== LDBPK_180440, Phosphatidic acid phosphatase, putative, Leishmania donovani ==

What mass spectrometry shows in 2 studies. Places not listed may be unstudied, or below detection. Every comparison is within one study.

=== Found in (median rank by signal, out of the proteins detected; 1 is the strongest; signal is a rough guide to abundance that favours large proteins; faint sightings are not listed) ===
axenic amastigotes | #1300 of 2500 (1 study)

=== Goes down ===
24 h putrescine starvation vs putrescine-supplemented 0 h — Leishmania donovani ornithine decarboxylase deletion (del-odc) promastigotes — 1.5-fold (n=3)
48 h putrescine starvation vs putrescine-supplemented 0 h — Leishmania donovani ornithine decarboxylase deletion (del-odc) promastigotes — 1.9-fold (n=3)